**Target of rapamycin complex subunit LST8 (LST8) in Saccharomyces cerevisiae**

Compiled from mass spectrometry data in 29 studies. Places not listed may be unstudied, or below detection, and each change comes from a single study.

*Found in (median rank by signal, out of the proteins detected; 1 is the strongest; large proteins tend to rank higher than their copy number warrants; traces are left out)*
cultured cells [rank 1800 of 3800 (22 studies, middle half 1600 to 2200)]

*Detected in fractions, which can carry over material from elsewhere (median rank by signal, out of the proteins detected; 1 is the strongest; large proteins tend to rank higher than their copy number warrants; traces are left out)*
cultured cells, vacuoles [rank 320 of 1200 (2 studies, 300 to 340)]
cultured cells, nucleus [rank 690 of 3400 (1 study)]
cultured cells, 6,000 g pellet [rank 1100 of 4000 (1 study)]

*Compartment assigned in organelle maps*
vacuole [yeast cells]

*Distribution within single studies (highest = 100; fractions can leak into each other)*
fractions of cultured cells: 6,000 g pellet 100, 3,000 g pellet 73, 12,000 g pellet 55, 1,000 g pellet 46, down to 78,000 g pellet 8

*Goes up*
rpn4 deletion vs wild type, both untreated — wild-type Saccharomyces cerevisiae cells grown in SCD medium — 1.9x (n=4)
2 ug/ml tunicamycin (3 h) vs untreated — whole-cell homogenate of Saccharomyces cerevisiae (strain SSY122) cells grown in SCD medium — 2.2x (n=3)

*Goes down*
42 °C for 60 min vs 25 °C, Hsf1-depleted Msn2/4-deleted cells — Saccharomyces cerevisiae cells — 4.6x (n=3)
37 °C for 60 min vs 25 °C, Hsf1-depleted Msn2/4-deleted cells — Saccharomyces cerevisiae cells — 4x (n=3)
desiccated and rehydrated soluble fraction vs total lysate — clarified lysate of Saccharomyces cerevisiae BY4742 cells from log-phase culture — 1.8x (n=3)

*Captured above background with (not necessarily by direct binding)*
GFP-Mrp17 pull-down vs GFP alone — anti-GFP pull-downs from Saccharomyces cerevisiae cells expressing GFP, induced with galactose for 5 h — 4.8x (n=4)
Pwp2-GFP pull-down vs GFP alone, both with empty vector — GFP-Trap pull-downs from baker's yeast cells — 7.1x (n=4)
Pwp2-GFP pull-down vs GFP alone, both with b2-DHFR clogger induced — GFP-Trap pull-downs from baker's yeast cells — 4.8x (n=4)
Utp18-GFP pull-down vs GFP alone, both with empty vector — GFP-Trap pull-downs from baker's yeast cells — 3.9x (n=4)
Utp18-GFP pull-down vs GFP alone, both with b2-DHFR clogger induced — GFP-Trap pull-downs from baker's yeast cells — 2x (n=4)